BXL4 (Beta-D-xylosidase 4) in Arabidopsis thaliana

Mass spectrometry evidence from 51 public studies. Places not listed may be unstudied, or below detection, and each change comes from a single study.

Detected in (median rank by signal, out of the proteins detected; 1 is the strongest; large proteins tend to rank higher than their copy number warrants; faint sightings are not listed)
- seedling (Arabidopsis thaliana with Actinacidiphila bryophytorum)  no. 340 of 2400 (1 study)
- seed  no. 270 of 1400 (3 studies, 220 to 300)
- seedling (Arabidopsis thaliana with Actinacidiphila cocklensis)  no. 370 of 2400 (1 study)
- dry seed  no. 420 of 2800 (1 study)
- seedling  no. 680 of 4200 (16 studies, middle half 570 to 1300)
- whole plant  no. 850 of 4600 (5 studies, 460 to 1600)
- leaf epidermis  no. 780 of 3700 (1 study)
- leaf epidermis (Arabidopsis thaliana with Fusarium graminearum)  no. 950 of 3600 (1 study)
- leaf  no. 1300 of 3000 (9 studies, middle half 1100 to 1400)
- rosette  no. 1700 of 3800 (3 studies, 840 to 2000)
- shoot  no. 2000 of 4400 (5 studies, 1100 to 2900)
- root  no. 3000 of 5700 (6 studies, 840 to 4000)

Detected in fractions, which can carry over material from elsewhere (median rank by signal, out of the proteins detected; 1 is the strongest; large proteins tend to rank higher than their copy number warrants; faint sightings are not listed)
- leaf, apoplastic fluid  no. 31 of 1300 (1 study)
- leaf apoplast, apoplastic fluid (Arabidopsis thaliana with Albugo laibachii)  no. 55 of 2000 (1 study)
- leaf apoplast, apoplastic fluid (Arabidopsis thaliana with Albugo candida)  no. 76 of 2000 (1 study)
- leaf apoplast, apoplastic fluid  no. 66 of 1400 (2 studies, 50 to 83)
- hypocotyl, cytosol  no. 99 of 2900 (1 study)
- rosette, apoplast  no. 57 of 820 (1 study)
- leaf, cell wall  no. 280 of 2300 (1 study)
- seed, monosomes  no. 560 of 6300 (1 study)
- seed, polysomes  no. 810 of 5300 (1 study)

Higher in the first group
- pNHP2 line vs wild type [leaves of 28-day-old Arabidopsis thaliana plants]: 1.6x (n=3)
- imbibed (48 h) vs after-ripened seeds, monosomal fraction [seeds of Arabidopsis thaliana accession Cvi-0]: 1.7x (n=3)
- Cvi-0 vs Col-0, imbibed seeds, monosomal fraction [seeds of Arabidopsis thaliana accession Cvi-0 vs seeds of Arabidopsis thaliana accession Col-0]: 2.1x (n=3)
- gun1-101 clpc1 double mutant (20 days) vs wild type (11 days) [seedlings of Arabidopsis thaliana Col-0]: 1.7x (n=3)
- bpg2-2 mutant vs wild type [3-day-old Arabidopsis thaliana seedlings]: 1.6x (n=3)
- bpg2 mutant with heterozygous uS10c deletion vs wild type [3-day-old Arabidopsis thaliana seedlings]: 1.7x (n=3)

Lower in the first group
- 48 h vs 26 h after imbibition [seeds of Arabidopsis thaliana Col-0]: 2.4x (n=3)
- 72 h white light vs 0 h (etiolated) [whole seedlings of Arabidopsis thaliana Col-0 grown 3 days in the dark]: 1.5x (n=3)
- 96 h white light vs 0 h (etiolated) [whole seedlings of Arabidopsis thaliana Col-0 grown 3 days in the dark]: 1.5x (n=3)
- 150 mM NaCl for 2 days vs untreated, in Col-0 [seedlings of Arabidopsis thaliana Col-0]: 2.3x (n=3)